## Zea mays Glutaredoxin homolog1 (ZEAMMB73_Zm00001d003081)

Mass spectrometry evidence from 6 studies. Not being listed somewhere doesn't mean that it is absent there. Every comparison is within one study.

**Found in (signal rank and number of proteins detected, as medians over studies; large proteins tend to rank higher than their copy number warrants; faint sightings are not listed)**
root: rank 780 of 3700 (2 studies, 590 to 970)
leaf: rank 810 of 1600 (2 studies, 710 to 920)

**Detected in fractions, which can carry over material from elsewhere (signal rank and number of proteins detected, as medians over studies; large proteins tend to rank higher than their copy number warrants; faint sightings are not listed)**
root, soluble fraction: rank 91 of 1100 (1 study)
root apoplast, apoplastic fluid: rank 170 of 1200 (1 study)

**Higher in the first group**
leaves of popcorn maize seedlings of the osmotic-tolerant inbred line 1824-2 | PEG osmotic stress vs control in tolerant line | 13x (n=3)
leaves of popcorn maize seedlings of the osmotic-sensitive inbred line 1877-3 | PEG osmotic stress vs control in sensitive line | 3.9x (n=3)